# Central carbon metabolites after 12 h of LPS in wild-type mouse bone marrow-derived macrophages

Wild-type mouse bone marrow-derived macrophages were stimulated with lipopolysaccharide (LPS) for 12 h and compared with unstimulated cells. LPS, a TLR4 agonist, reprograms macrophage metabolism toward glycolysis. HILIC LC-MS measured intermediates of glycolysis, the pentose phosphate pathway and the TCA cycle.

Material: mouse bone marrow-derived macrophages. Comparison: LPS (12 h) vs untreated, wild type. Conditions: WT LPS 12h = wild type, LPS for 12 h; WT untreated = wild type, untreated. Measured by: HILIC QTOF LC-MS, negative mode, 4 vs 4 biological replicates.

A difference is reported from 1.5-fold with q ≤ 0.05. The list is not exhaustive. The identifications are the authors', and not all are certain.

Of 18 compounds compared, 7 were higher and none lower in “WT LPS 12h” than in “WT untreated”.

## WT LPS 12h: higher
- Phosphoenolpyruvic acid: 28×, 4/4 agree
- 2-Phosphoglyceric acid or 3-Phosphoglyceric acid: 5.1×, 4/4 agree
- Sedoheptulose 7-phosphate: 3.8×, 4/4 agree
- Acetyl-CoA: 2.7×, 4/4 agree
- Fructose 1,6-bisphosphate: 2.2×, 4/4 agree
- Hexose phosphate: 2.2×, 4/4 agree
- NADH: 1.5×, 4/4 agree

Phosphoenolpyruvate shows the largest rise, about 28-fold, while hexose phosphates and fructose 1,6-bisphosphate rise only about twofold. Sedoheptulose 7-phosphate, a pentose phosphate pathway intermediate, and acetyl-CoA also increase.